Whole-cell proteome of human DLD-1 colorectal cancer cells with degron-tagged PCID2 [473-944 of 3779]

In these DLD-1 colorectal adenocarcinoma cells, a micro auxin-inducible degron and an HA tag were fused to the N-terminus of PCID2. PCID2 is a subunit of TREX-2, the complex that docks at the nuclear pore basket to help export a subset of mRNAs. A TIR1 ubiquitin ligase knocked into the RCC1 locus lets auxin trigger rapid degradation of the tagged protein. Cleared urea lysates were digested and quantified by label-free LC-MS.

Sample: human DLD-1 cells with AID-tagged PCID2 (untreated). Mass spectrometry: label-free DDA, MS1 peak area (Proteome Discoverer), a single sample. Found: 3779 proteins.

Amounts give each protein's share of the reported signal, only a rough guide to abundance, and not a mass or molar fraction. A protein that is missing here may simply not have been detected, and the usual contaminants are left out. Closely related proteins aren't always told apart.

| gene | protein | amount (ppm) |
| --- | --- | --- |
| EIF3F | Eukaryotic translation initiation factor 3 subunit F | 390 |
| USO1 | General vesicular transport factor p115 | 390 |
| SLC1A5 | Neutral amino acid transporter B(0) | 390 |
| BANF1 | Barrier-to-autointegration factor | 390 |
| H1-4 | Histone H1.4 | 380 |
| PNPT1 | Polyribonucleotide nucleotidyltransferase 1, mitochondrial | 380 |
| ADAR | Double-stranded RNA-specific adenosine deaminase | 380 |
| MISP | Mitotic interactor and substrate of PLK1 | 380 |
| ASNS | Asparagine synthetase [glutamine-hydrolyzing] | 380 |
| TPP2 | Tripeptidyl-peptidase 2 | 380 |
| HMGN2 | Non-histone chromosomal protein HMG-17 | 380 |
| USP5 | Ubiquitin carboxyl-terminal hydrolase 5 | 380 |
| EIF5B | Eukaryotic translation initiation factor 5B | 380 |
| TOMM40 | Mitochondrial import receptor subunit TOM40 homolog | 380 |
| C1QBP | Complement component 1 Q subcomponent-binding protein, mitochondrial | 380 |
| SMC2 | Structural maintenance of chromosomes protein 2 | 380 |
| USP14 | Ubiquitin carboxyl-terminal hydrolase 14 | 380 |
| FDPS | Farnesyl pyrophosphate synthase | 380 |
| MAPRE1 | Microtubule-associated protein RP/EB family member 1 | 370 |
| TMED10 | Transmembrane emp24 domain-containing protein 10 | 370 |
| GNB1 | Guanine nucleotide-binding protein G(I)/G(S)/G(T) subunit beta-1 | 370 |
| CNN2 | Calponin-2 | 370 |
| PSMD3 | 26S proteasome non-ATPase regulatory subunit 3 | 370 |
| SF3A1 | Splicing factor 3A subunit 1 | 370 |
| SRP9 | Signal recognition particle 9 kDa protein | 370 |
| APEH | Acylamino-acid-releasing enzyme | 370 |
| VAPA | Vesicle-associated membrane protein-associated protein A | 360 |
| EIF3H | Eukaryotic translation initiation factor 3 subunit H | 360 |
| RTRAF | RNA transcription, translation and transport factor protein | 360 |
| RCN1 | Reticulocalbin-1 | 360 |
| RPS23 | Small ribosomal subunit protein uS12 | 360 |
| SF1 | Splicing factor 1 | 360 |
| FUS | RNA-binding protein FUS | 360 |
| SSBP1 | Single-stranded DNA-binding protein, mitochondrial | 360 |
| STRAP | Serine-threonine kinase receptor-associated protein | 360 |
| COX5B | Cytochrome c oxidase subunit 5B, mitochondrial | 360 |
| TSN | Translin | 360 |
| PKP3 | Plakophilin-3 | 360 |
| EIF2S2 | Eukaryotic translation initiation factor 2 subunit 2 | 360 |
| PDLIM5 | PDZ and LIM domain protein 5 | 360 |
| SUB1 | Activated RNA polymerase II transcriptional coactivator p15 | 360 |
| SEPTIN7 | Septin-7 | 350 |
| RBBP7 | Histone-binding protein RBBP7 | 350 |
| FARSB | Phenylalanine--tRNA ligase beta subunit | 350 |
| SLC12A2 | Solute carrier family 12 member 2 | 350 |
| NPC2 | NPC intracellular cholesterol transporter 2 | 350 |
| SFXN1 | Sideroflexin-1 | 350 |
| COX4I1 | Cytochrome c oxidase subunit 4 isoform 1, mitochondrial | 340 |
| SEC22B | Vesicle-trafficking protein SEC22b | 340 |
| XRN2 | 5'-3' exoribonuclease 2 | 340 |
| HUWE1 | E3 ubiquitin-protein ligase HUWE1 | 340 |
| RPL36 | Large ribosomal subunit protein eL36 | 340 |
| APRT | Adenine phosphoribosyltransferase | 340 |
| AP2B1 | AP-2 complex subunit beta | 330 |
| ESD | S-formylglutathione hydrolase | 330 |
| PSMB5 | Proteasome subunit beta type-5 | 330 |
| UPF1 | Regulator of nonsense transcripts 1 | 330 |
| TST | Thiosulfate sulfurtransferase | 330 |
| EIF4B | Eukaryotic translation initiation factor 4B | 330 |
| DNAJA1 | DnaJ homolog subfamily A member 1 | 330 |
| SRSF6 | Serine/arginine-rich splicing factor 6 | 330 |
| TPM3 | Tropomyosin alpha-3 chain | 330 |
| CARS1 | Cysteine--tRNA ligase, cytoplasmic | 320 |
| NPEPPS | Puromycin-sensitive aminopeptidase | 320 |
| PPID | Peptidyl-prolyl cis-trans isomerase D | 320 |
| PPIF | Peptidyl-prolyl cis-trans isomerase F, mitochondrial | 320 |
| RPS28 | Small ribosomal subunit protein eS28 | 320 |
| EIF4G1 | Eukaryotic translation initiation factor 4 gamma 1 | 320 |
| CAPRIN1 | Caprin-1 | 320 |
| H1-2 | Histone H1.2 | 320 |
| TUBA1C | Tubulin alpha-1C chain | 320 |
| NUDC | Nuclear migration protein nudC | 320 |
| FKBP3 | Peptidyl-prolyl cis-trans isomerase FKBP3 | 320 |
| LONP1 | Lon protease homolog, mitochondrial | 320 |
| PSMD14 | 26S proteasome non-ATPase regulatory subunit 14 | 320 |
| RPL34 | Large ribosomal subunit protein eL34 | 320 |
| AIMP1 | Aminoacyl tRNA synthase complex-interacting multifunctional protein 1 | 320 |
| PSMB3 | Proteasome subunit beta type-3 | 310 |
| AARS1 | Alanine--tRNA ligase, cytoplasmic | 310 |
| EIF3D | Eukaryotic translation initiation factor 3 subunit D | 310 |
| ALDH7A1 | Alpha-aminoadipic semialdehyde dehydrogenase | 310 |
| DAZAP1 | DAZ-associated protein 1 | 310 |
| TXNL1 | Thioredoxin-like protein 1 | 310 |
| NOP58 | Nucleolar protein 58 | 310 |
| TPR | Nucleoprotein TPR | 310 |
| NSUN2 | RNA cytosine C(5)-methyltransferase NSUN2 | 310 |
| EIF2A | Eukaryotic translation initiation factor 2A | 310 |
| PRMT1 | Protein arginine N-methyltransferase 1 | 310 |
| SRP14 | Signal recognition particle 14 kDa protein | 310 |
| NANS | N-acetylneuraminate-9-phosphate synthase | 300 |
| GSTO1 | Glutathione S-transferase omega-1 | 300 |
| CNBP | CCHC-type zinc finger nucleic acid binding protein | 300 |
| ACTN1 | Alpha-actinin-1 | 300 |
| SNRPF | Small nuclear ribonucleoprotein F | 300 |
| HMGCS1 | Hydroxymethylglutaryl-CoA synthase, cytoplasmic | 300 |
| ANP32B | Acidic leucine-rich nuclear phosphoprotein 32 family member B | 300 |
| DDX46 | Probable ATP-dependent RNA helicase DDX46 | 300 |
| DUT | Deoxyuridine 5'-triphosphate nucleotidohydrolase, mitochondrial | 300 |
| CLIC4 | Chloride intracellular channel protein 4 | 300 |
| S100A16 | Protein S100-A16 | 300 |
| VDAC3 | Non-selective voltage-gated ion channel VDAC3 | 300 |
| SNRPD3 | Small nuclear ribonucleoprotein Sm D3 | 300 |
| RPL21 | Large ribosomal subunit protein eL21 | 300 |
| DEK | Protein DEK | 300 |
| DNAJB1 | DnaJ homolog subfamily B member 1 | 300 |
| STOML2 | Stomatin-like protein 2, mitochondrial | 300 |
| SF3B2 | Splicing factor 3B subunit 2 | 290 |
| BCAP31 | B-cell receptor-associated protein 31 | 290 |
| BCLAF1 | Bcl-2-associated transcription factor 1 | 290 |
| FUBP3 | Far upstream element-binding protein 3 | 290 |
| TOMM34 | Mitochondrial import receptor subunit TOM34 | 290 |
| PAFAH1B3 | Platelet-activating factor acetylhydrolase IB subunit alpha1 | 290 |
| PRDX4 | Peroxiredoxin-4 | 290 |
| RBBP4 | Histone-binding protein RBBP4 | 290 |
| RALY | RNA-binding protein Raly | 290 |
| PAFAH1B2 | Platelet-activating factor acetylhydrolase IB subunit alpha2 | 290 |
| SLIRP | SRA stem-loop-interacting RNA-binding protein, mitochondrial | 290 |
| EIF5 | Eukaryotic translation initiation factor 5 | 290 |
| DYNC1I2 | Cytoplasmic dynein 1 intermediate chain 2 | 290 |
| STAT1 | Signal transducer and activator of transcription 1-alpha/beta | 290 |
| SPINT1 | Kunitz-type protease inhibitor 1 | 290 |
| ARPC3 | Actin-related protein 2/3 complex subunit 3 | 290 |
| SARNP | SAP domain-containing ribonucleoprotein | 290 |
| PNP | Purine nucleoside phosphorylase | 290 |
| TJP2 | Tight junction protein 2 | 290 |
| NT5E | 5'-nucleotidase | 290 |
| ATP5PD | ATP synthase peripheral stalk subunit d, mitochondrial | 290 |
| TTLL12 | Tubulin--tyrosine ligase-like protein 12 | 290 |
| PSAP | Prosaposin | 280 |
| TCOF1 | Treacle protein | 280 |
| ACSL3 | Fatty acid CoA ligase Acsl3 | 280 |
| GSR | Glutathione reductase, mitochondrial | 280 |
| CORO1A | Coronin-1A | 280 |
| COPB1 | Coatomer subunit beta | 280 |
| SKP1 | S-phase kinase-associated protein 1 | 280 |
| LTA4H | Leukotriene A-4 hydrolase | 280 |
| SNX2 | Sorting nexin-2 | 280 |
| DCTN2 | Dynactin subunit 2 | 280 |
| CRYZ | Quinone oxidoreductase | 280 |
| ALDH1B1 | Aldehyde dehydrogenase X, mitochondrial | 280 |
| GSPT1 | Eukaryotic peptide chain release factor GTP-binding subunit ERF3A | 270 |
| SF3A3 | Splicing factor 3A subunit 3 | 270 |
| SMC4 | Structural maintenance of chromosomes protein 4 | 270 |
| DLST | Dihydrolipoyllysine-residue succinyltransferase component of 2-oxoglutarate dehydrogenase complex, mitochondrial | 270 |
| SCP2 | Sterol carrier protein 2 | 270 |
| SRSF9 | Serine/arginine-rich splicing factor 9 | 270 |
| IARS2 | Isoleucine--tRNA ligase, mitochondrial | 270 |
| PPP1CB | Serine/threonine-protein phosphatase PP1-beta catalytic subunit | 270 |
| LMAN1 | Protein ERGIC-53 | 270 |
| POR | NADPH--cytochrome P450 reductase | 270 |
| ATP6V1A | V-type proton ATPase catalytic subunit A | 270 |
| RAB14 | Ras-related protein Rab-14 | 270 |
| HADHB | Trifunctional enzyme subunit beta, mitochondrial | 270 |
| TOP1 | DNA topoisomerase 1 | 270 |
| ARCN1 | Coatomer subunit delta | 260 |
| SLC25A6 | ADP/ATP translocase 3 | 260 |
| HMGB3 | High mobility group protein B3 | 260 |
| RPA1 | Replication protein A 70 kDa DNA-binding subunit | 260 |
| NIBAN2 | Protein Niban 2 | 260 |
| PLIN3 | Perilipin-3 | 260 |
| RNPEP | Aminopeptidase B | 260 |
| AIFM1 | Apoptosis-inducing factor 1, mitochondrial | 260 |
| PSMC1 | 26S proteasome regulatory subunit 4 | 260 |
| LIMA1 | LIM domain and actin-binding protein 1 | 260 |
| CYC1 | Cytochrome c1, heme protein, mitochondrial | 260 |
| ETF1 | Eukaryotic peptide chain release factor subunit 1 | 260 |
| PSMA7 | Proteasome subunit alpha type-7 | 260 |
| ERO1A | ERO1-like protein alpha | 260 |
| RPS27A | Ubiquitin-ribosomal protein eS31 fusion protein | 260 |
| ACIN1 | Apoptotic chromatin condensation inducer in the nucleus | 260 |
| CAPN2 | Calpain-2 catalytic subunit | 260 |
| NHERF1 | Na(+)/H(+) exchange regulatory cofactor NHE-RF1 | 260 |
| DDX3X | ATP-dependent RNA helicase DDX3X | 260 |
| FKBP1A | Peptidyl-prolyl cis-trans isomerase FKBP1A | 250 |
| IDH2 | Isocitrate dehydrogenase [NADP], mitochondrial | 250 |
| RAB18 | Ras-related protein Rab-18 | 250 |
| FDFT1 | Squalene synthase | 250 |
| DTYMK | Thymidylate kinase | 250 |
| MTREX | Exosome RNA helicase MTR4 | 250 |
| ATP5F1C | ATP synthase F(1) complex subunit gamma, mitochondrial | 250 |
| NUTF2 | Nuclear transport factor 2 | 250 |
| TMX1 | Thioredoxin-related transmembrane protein 1 | 250 |
| CYB5R3 | NADH-cytochrome b5 reductase 3 | 250 |
| UGGT1 | UDP-glucose:glycoprotein glucosyltransferase 1 | 250 |
| MAT2A | S-adenosylmethionine synthase isoform type-2 | 250 |
| KTN1 | Kinectin | 250 |
| ACAA1 | 3-ketoacyl-CoA thiolase, peroxisomal | 250 |
| PSME3 | Proteasome activator complex subunit 3 | 250 |
| S100A4 | Protein S100-A4 | 250 |
| SSR4 | Translocon-associated protein subunit delta | 240 |
| VAPB | Vesicle-associated membrane protein-associated protein B/C | 240 |
| UBE2I | SUMO-conjugating enzyme UBC9 | 240 |
| PSMD4 | 26S proteasome non-ATPase regulatory subunit 4 | 240 |
| PLS3 | Plastin-3 | 240 |
| BAG2 | BAG family molecular chaperone regulator 2 | 240 |
| TPD52L2 | Tumor protein D54 | 240 |
| COX6B1 | Cytochrome c oxidase subunit 6B1 | 240 |
| TOP2A | DNA topoisomerase 2-alpha | 240 |
| PFKP | ATP-dependent 6-phosphofructokinase, platelet type | 240 |
| PYCR1 | Pyrroline-5-carboxylate reductase 1, mitochondrial | 240 |
| ALYREF | THO complex subunit 4 | 240 |
| MYO1B | Unconventional myosin-Ib | 240 |
| ITGA6 | Integrin alpha-6 | 240 |
| TUBB3 | Tubulin beta-3 chain | 240 |
| FARSA | Phenylalanine--tRNA ligase alpha subunit | 240 |
| NOP56 | Nucleolar protein 56 | 240 |
| GSN | Gelsolin | 240 |
| ACADVL | Very long-chain specific acyl-CoA dehydrogenase, mitochondrial | 240 |
| HMOX2 | Heme oxygenase 2 | 240 |
| HDGF | Hepatoma-derived growth factor | 240 |
| PABPC4 | Polyadenylate-binding protein 4 | 240 |
| GLOD4 | Glyoxalase domain-containing protein 4 | 240 |
| GLS | Glutaminase kidney isoform, mitochondrial | 240 |
| SRPRA | Signal recognition particle receptor subunit alpha | 240 |
| DKC1 | H/ACA ribonucleoprotein complex subunit DKC1 | 240 |
| DLD | Dihydrolipoyl dehydrogenase, mitochondrial | 240 |
| CORO1B | Coronin-1B | 240 |
| EIF4G2 | Eukaryotic translation initiation factor 4 gamma 2 | 240 |
| GRPEL1 | GrpE protein homolog 1, mitochondrial | 240 |
| KIF5B | Kinesin-1 heavy chain | 230 |
| EIF2AK2 | Interferon-induced, double-stranded RNA-activated protein kinase | 230 |
| ASS1 | Argininosuccinate synthase | 230 |
| SRSF10 | Serine/arginine-rich splicing factor 10 | 230 |
| GFM1 | Elongation factor G, mitochondrial | 230 |
| CTPS1 | CTP synthase 1 | 230 |
| SEPTIN11 | Septin-11 | 230 |
| ADH5 | Alcohol dehydrogenase class-3 | 230 |
| SMU1 | WD40 repeat-containing protein SMU1 | 230 |
| PABPC1 | Polyadenylate-binding protein 1 | 230 |
| ME2 | NAD-dependent malic enzyme, mitochondrial | 230 |
| TECR | Very-long-chain enoyl-CoA reductase | 230 |
| CIRBP | Cold-inducible RNA-binding protein | 230 |
| CBX5 | Chromobox protein homolog 5 | 230 |
| SMC1A | Structural maintenance of chromosomes protein 1A | 230 |
| SUGT1 | Protein SGT1 homolog | 230 |
| AKR1A1 | Aldo-keto reductase family 1 member A1 | 220 |
| NUDT21 | Cleavage and polyadenylation specificity factor subunit 5 | 220 |
| CTSB | Cathepsin B | 220 |
| HSD17B12 | Very-long-chain 3-oxoacyl-CoA reductase | 220 |
| GDPD3 | Lysophospholipase D GDPD3 | 220 |
| INF2 | Inverted formin-2 | 220 |
| MYO6 | Unconventional myosin-VI | 220 |
| MTCH2 | Mitochondrial carrier homolog 2 | 220 |
| ELOB | Elongin-B | 220 |
| SMC3 | Structural maintenance of chromosomes protein 3 | 220 |
| TOMM70 | Mitochondrial import receptor subunit TOM70 | 220 |
| JPT1 | Jupiter microtubule associated homolog 1 | 220 |
| CSDE1 | Cold shock domain-containing protein E1 | 220 |
| EIF4H | Eukaryotic translation initiation factor 4H | 220 |
| NQO1 | NAD(P)H dehydrogenase [quinone] 1 | 220 |
| BUB3 | Mitotic checkpoint protein BUB3 | 220 |
| ARPC2 | Actin-related protein 2/3 complex subunit 2 | 220 |
| CNN3 | Calponin-3 | 220 |
| NCAPD2 | Condensin complex subunit 1 | 220 |
| EIF3J | Eukaryotic translation initiation factor 3 subunit J | 220 |
| PGM1 | Phosphoglucomutase-1 | 220 |
| BLVRB | Flavin reductase (NADPH) | 220 |
| DPP3 | Dipeptidyl peptidase 3 | 220 |
| EPB41L2 | Band 4.1-like protein 2 | 220 |
| CLTA | Clathrin light chain A | 220 |
| BAG6 | Large proline-rich protein BAG6 | 220 |
| PSMD12 | 26S proteasome non-ATPase regulatory subunit 12 | 210 |
| STT3A | Dolichyl-diphosphooligosaccharide--protein glycosyltransferase subunit STT3A | 210 |
| MTPN | Myotrophin | 210 |
| TPD52 | Tumor protein D52 | 210 |
| RAB5C | Ras-related protein Rab-5C | 210 |
| TES | Testin | 210 |
| PSME1 | Proteasome activator complex subunit 1 | 210 |
| HPRT1 | Hypoxanthine-guanine phosphoribosyltransferase | 210 |
| PSPH | Phosphoserine phosphatase | 210 |
| NUDT5 | ADP-sugar pyrophosphatase | 210 |
| SMCHD1 | Structural maintenance of chromosomes flexible hinge domain-containing protein 1 | 210 |
| SRPRB | Signal recognition particle receptor subunit beta | 210 |
| PSMB7 | Proteasome subunit beta type-7 | 210 |
| EIF4A2 | Eukaryotic initiation factor 4A-II | 210 |
| NSFL1C | NSFL1 cofactor p47 | 210 |
| FAU | Ubiquitin-like FUBI-ribosomal protein eS30 fusion protein | 210 |
| NUP93 | Nuclear pore complex protein Nup93 | 210 |
| GNB2 | Guanine nucleotide-binding protein G(I)/G(S)/G(T) subunit beta-2 | 210 |
| UBA6 | Ubiquitin-like modifier-activating enzyme 6 | 210 |
| GRHPR | Glyoxylate reductase/hydroxypyruvate reductase | 200 |
| COPB2 | Coatomer subunit beta' | 200 |
| SRM | Spermidine synthase | 200 |
| ATXN2L | Ataxin-2-like protein | 200 |
| LETM1 | Mitochondrial proton/calcium exchanger protein | 200 |
| PSMD8 | 26S proteasome non-ATPase regulatory subunit 8 | 200 |
| METAP1 | Methionine aminopeptidase 1 | 200 |
| UBE2K | Ubiquitin-conjugating enzyme E2 K | 200 |
| GRSF1 | G-rich sequence factor 1 | 200 |
| SQSTM1 | Sequestosome-1 | 200 |
| GMFB | Glia maturation factor beta | 200 |
| TXNDC17 | Thioredoxin domain-containing protein 17 | 200 |
| ILK | Scaffold protein ILK | 200 |
| HCFC1 | Host cell factor 1 | 200 |
| PSMB4 | Proteasome subunit beta type-4 | 200 |
| HADH | Hydroxyacyl-coenzyme A dehydrogenase, mitochondrial | 200 |
| RBM25 | RNA-binding protein 25 | 200 |
| API5 | Apoptosis inhibitor 5 | 200 |
| LGALS3BP | Galectin-3-binding protein | 200 |
| MT-CO2 | Cytochrome c oxidase subunit 2 | 200 |
| NUP50 | Nuclear pore complex protein Nup50 | 190 |
| DRG1 | Developmentally-regulated GTP-binding protein 1 | 190 |
| EPHX1 | Epoxide hydrolase 1 | 190 |
| ARF4 | ADP-ribosylation factor 4 | 190 |
| SUMO2 | Small ubiquitin-related modifier 2 | 190 |
| U2AF1L5 | Splicing factor U2AF 35 kDa subunit-like protein | 190 |
| DNAJA2 | DnaJ homolog subfamily A member 2 | 190 |
| SNRPE | Small nuclear ribonucleoprotein E | 190 |
| HNRNPR | Heterogeneous nuclear ribonucleoprotein R | 190 |
| U2SURP | U2 snRNP-associated SURP motif-containing protein | 190 |
| RPS27 | Small ribosomal subunit protein eS27 | 190 |
| CDH1 | Cadherin-1 | 190 |
| IQGAP1 | Ras GTPase-activating-like protein IQGAP1 | 190 |
| CNPY2 | Protein canopy homolog 2 | 190 |
| PLXNB2 | Plexin-B2 | 190 |
| NDUFS1 | NADH-ubiquinone oxidoreductase 75 kDa subunit, mitochondrial | 190 |
| EIF3G | Eukaryotic translation initiation factor 3 subunit G | 190 |
| CYB5A | Cytochrome b5 | 190 |
| PRPF40A | Pre-mRNA-processing factor 40 homolog A | 190 |
| TUBA4A | Tubulin alpha-4A chain | 190 |
| UBE2N | Ubiquitin-conjugating enzyme E2 N | 190 |
| ABCF1 | ATP-binding cassette sub-family F member 1 | 190 |
| RBM39 | RNA-binding protein 39 | 190 |
| EEF1E1 | Eukaryotic translation elongation factor 1 epsilon-1 | 190 |
| TMOD3 | Tropomodulin-3 | 190 |
| MYDGF | Myeloid-derived growth factor | 190 |
| CAST | Calpastatin | 190 |
| ALDH2 | Aldehyde dehydrogenase, mitochondrial | 190 |
| SH3BGRL3 | SH3 domain-binding glutamic acid-rich-like protein 3 | 190 |
| NAA15 | N-alpha-acetyltransferase 15, NatA auxiliary subunit | 190 |
| DNAJC8 | DnaJ homolog subfamily C member 8 | 190 |
| DNAJC7 | DnaJ homolog subfamily C member 7 | 190 |
| ADRM1 | Proteasomal ubiquitin receptor ADRM1 | 190 |
| UQCRB | Cytochrome b-c1 complex subunit 7 | 190 |
| EEA1 | Early endosome antigen 1 | 180 |
| OXCT1 | Succinyl-CoA:3-ketoacid coenzyme A transferase 1, mitochondrial | 180 |
| COLGALT1 | Procollagen galactosyltransferase 1 | 180 |
| PKP2 | Plakophilin-2 | 180 |
| ETHE1 | Persulfide dioxygenase ETHE1, mitochondrial | 180 |
| PRMT5 | Protein arginine N-methyltransferase 5 | 180 |
| PPP2R2A | Serine/threonine-protein phosphatase 2A 55 kDa regulatory subunit B alpha isoform | 180 |
| AK3 | GTP:AMP phosphotransferase AK3, mitochondrial | 180 |
| BZW2 | eIF5-mimic protein 1 | 180 |
| G3BP2 | Ras GTPase-activating protein-binding protein 2 | 180 |
| TJP1 | Tight junction protein 1 | 180 |
| PSMD6 | 26S proteasome non-ATPase regulatory subunit 6 | 180 |
| BZW1 | eIF5-mimic protein 2 | 180 |
| COPS2 | COP9 signalosome complex subunit 2 | 180 |
| SLC7A5 | Large neutral amino acids transporter small subunit 1 | 180 |
| SUCLA2 | Succinate--CoA ligase [ADP-forming] subunit beta, mitochondrial | 180 |
| ELOC | Elongin-C | 180 |
| PDXK | Pyridoxal kinase | 180 |
| PRPF6 | Pre-mRNA-processing factor 6 | 180 |
| FEN1 | Flap endonuclease 1 | 180 |
| LUC7L2 | Putative RNA-binding protein Luc7-like 2 | 180 |
| TXNDC12 | Thioredoxin domain-containing protein 12 | 180 |
| COPG1 | Coatomer subunit gamma-1 | 170 |
| ANXA6 | Annexin A6 | 170 |
| CPNE3 | Copine-3 | 170 |
| UBR4 | E3 ubiquitin-protein ligase UBR4 | 170 |
| VPS35 | Vacuolar protein sorting-associated protein 35 | 170 |
| CCDC47 | PAT complex subunit CCDC47 | 170 |
| DDX39A | ATP-dependent RNA helicase DDX39A | 170 |
| ROCK2 | Rho-associated protein kinase 2 | 170 |
| PAK2 | Serine/threonine-protein kinase PAK 2 | 170 |
| SDHA | Succinate dehydrogenase [ubiquinone] flavoprotein subunit, mitochondrial | 170 |
| ATP6V1B2 | V-type proton ATPase subunit B, brain isoform | 170 |
| DIAPH1 | Protein diaphanous homolog 1 | 170 |
| IPO4 | Importin-4 | 170 |
| IDH3B | Isocitrate dehydrogenase [NAD] subunit beta, mitochondrial | 170 |
| TAF15 | TATA-binding protein-associated factor 2N | 170 |
| IDH3A | Isocitrate dehydrogenase [NAD] subunit alpha, mitochondrial | 170 |
| NAPRT | Nicotinate phosphoribosyltransferase | 170 |
| RBMX | RNA-binding motif protein, X chromosome | 170 |
| CSRP1 | Cysteine and glycine-rich protein 1 | 170 |
| RHOA | Transforming protein RhoA | 170 |
| FAM136A | Protein FAM136A | 170 |
| ATP5F1D | ATP synthase F(1) complex subunit delta, mitochondrial | 170 |
| SGPL1 | Sphingosine-1-phosphate lyase 1 | 170 |
| AP2M1 | AP-2 complex subunit mu | 170 |
| UFL1 | E3 UFM1-protein ligase 1 | 170 |
| MRPL12 | Large ribosomal subunit protein bL12m | 170 |
| PGAM5 | Serine/threonine-protein phosphatase PGAM5, mitochondrial | 170 |
| MOGS | Mannosyl-oligosaccharide glucosidase | 160 |
| ATXN10 | Ataxin-10 | 160 |
| RBM8A | RNA-binding protein 8A | 160 |
| TRA2A | Transformer-2 protein homolog alpha | 160 |
| RPL35A | Large ribosomal subunit protein eL33 | 160 |
| GNAI3 | Guanine nucleotide-binding protein G(i) subunit alpha-3 | 160 |
| RFC4 | Replication factor C subunit 4 | 160 |
| ALDH9A1 | 4-trimethylaminobutyraldehyde dehydrogenase | 160 |
| FSCN1 | Fascin | 160 |
| TRIM25 | E3 ubiquitin/ISG15 ligase TRIM25 | 160 |
| RPL22L1 | Ribosomal protein eL22-like | 160 |
| CHCHD3 | MICOS complex subunit MIC19 | 160 |
| CDK1 | Cyclin-dependent kinase 1 | 160 |
| SEC61A1 | Protein transport protein Sec61 subunit alpha isoform 1 | 160 |
| ACTL6A | Actin-like protein 6A | 160 |
| PFAS | Phosphoribosylformylglycinamidine synthase | 160 |
| SEC61B | Protein transport protein Sec61 subunit beta | 160 |
| MTAP | S-methyl-5'-thioadenosine phosphorylase | 160 |
| ARPC4 | Actin-related protein 2/3 complex subunit 4 | 160 |
| TWF1 | Twinfilin-1 | 160 |
| GSTK1 | Glutathione S-transferase kappa 1 | 160 |
| RANBP2 | E3 SUMO-protein ligase RanBP2 | 160 |
| ITGA3 | Integrin alpha-3 | 160 |
| HSDL2 | Hydroxysteroid dehydrogenase-like protein 2 | 160 |
| HEXB | Beta-hexosaminidase subunit beta | 160 |
| MYBBP1A | Myb-binding protein 1A | 160 |
| ADSL | Adenylosuccinate lyase | 160 |
| UBE2M | NEDD8-conjugating enzyme Ubc12 | 160 |
| TMEM43 | Transmembrane protein 43 | 160 |
| NIPSNAP1 | Protein NipSnap homolog 1 | 160 |
| PMPCA | Mitochondrial-processing peptidase subunit alpha | 160 |
| LRRC47 | Leucine-rich repeat-containing protein 47 | 160 |
| ATP1B3 | Sodium/potassium-transporting ATPase subunit beta-3 | 160 |
| ME1 | NADP-dependent malic enzyme | 150 |
| ATP5MG | ATP synthase F(0) complex subunit g, mitochondrial | 150 |
| EMD | Emerin | 150 |
| DDX6 | Probable ATP-dependent RNA helicase DDX6 | 150 |
| COPE | Coatomer subunit epsilon | 150 |
| DPY30 | Protein dpy-30 homolog | 150 |
| SNRNP40 | U5 small nuclear ribonucleoprotein 40 kDa protein | 150 |
| U2AF2 | Splicing factor U2AF 65 kDa subunit | 150 |
| GSTM3 | Glutathione S-transferase Mu 3 | 150 |
| EIF3K | Eukaryotic translation initiation factor 3 subunit K | 150 |
| SART3 | Spliceosome associated factor 3, U4/U6 recycling protein | 150 |
| ATP5PB | ATP synthase peripheral stalk subunit b, mitochondrial | 150 |
| PPA2 | Inorganic pyrophosphatase 2, mitochondrial | 150 |
| RO60 | RNA-binding protein RO60 | 150 |
| DECR1 | 2,4-dienoyl-CoA reductase [(3E)-enoyl-CoA-producing], mitochondrial | 150 |
| PSPC1 | Paraspeckle component 1 | 150 |
| PDHB | Pyruvate dehydrogenase E1 component subunit beta, mitochondrial | 150 |
| SLC25A1 | Tricarboxylate transport protein, mitochondrial | 150 |
| EIF2S3 | Eukaryotic translation initiation factor 2 subunit 3 | 150 |
| IGF2R | Cation-independent mannose-6-phosphate receptor | 150 |
| PGRMC1 | Membrane-associated progesterone receptor component 1 | 150 |
| TMPO | Lamina-associated polypeptide 2, isoform alpha | 150 |
| ACP1 | Low molecular weight phosphotyrosine protein phosphatase | 150 |
| ADD1 | Alpha-adducin | 150 |
| DDX42 | ATP-dependent RNA helicase DDX42 | 150 |
| SRSF5 | Serine/arginine-rich splicing factor 5 | 150 |
| NEDD8 | Ubiquitin-like protein NEDD8 | 150 |
| DNM1L | Dynamin-1-like protein | 150 |
| SRP72 | Signal recognition particle subunit SRP72 | 140 |
| ATP1B1 | Sodium/potassium-transporting ATPase subunit beta-1 | 140 |
| RPL37A | Large ribosomal subunit protein eL43 | 140 |
| SNRPD1 | Small nuclear ribonucleoprotein Sm D1 | 140 |
| BRIX1 | Ribosome biogenesis protein BRX1 homolog | 140 |
| TUBB6 | Tubulin beta-6 chain | 140 |
| PFDN6 | Prefoldin subunit 6 | 140 |
| ACOT7 | Cytosolic acyl coenzyme A thioester hydrolase | 140 |
| DSTN | Destrin | 140 |
| GET3 | ATPase GET3 | 140 |
| SAR1A | Small COPII coat GTPase SAR1A | 140 |
| RAE1 | mRNA export factor RAE1 | 140 |
| CSNK2B | Casein kinase II subunit beta | 140 |
| NOP2 | 28S rRNA (cytosine(4447)-C(5))-methyltransferase | 140 |
| LBR | Delta(14)-sterol reductase LBR | 140 |
| OGDH | 2-oxoglutarate dehydrogenase complex component E1 | 140 |
| CBX1 | Chromobox protein homolog 1 | 140 |
| COPS4 | COP9 signalosome complex subunit 4 | 140 |
| ADK | Adenosine kinase | 140 |
| RECQL | ATP-dependent DNA helicase Q1 | 140 |
| SBDS | Ribosome maturation protein SBDS | 140 |
| PRPS2 | Ribose-phosphate pyrophosphokinase 2 | 140 |
| CPSF6 | Cleavage and polyadenylation specificity factor subunit 6 | 140 |
| HNRNPH2 | Heterogeneous nuclear ribonucleoprotein H2 | 140 |
| MARCKSL1 | MARCKS-related protein | 140 |
| SUPT5H | Transcription elongation factor SPT5 | 140 |
| NSF | Vesicle-fusing ATPase | 140 |
| PMPCB | Mitochondrial-processing peptidase subunit beta | 140 |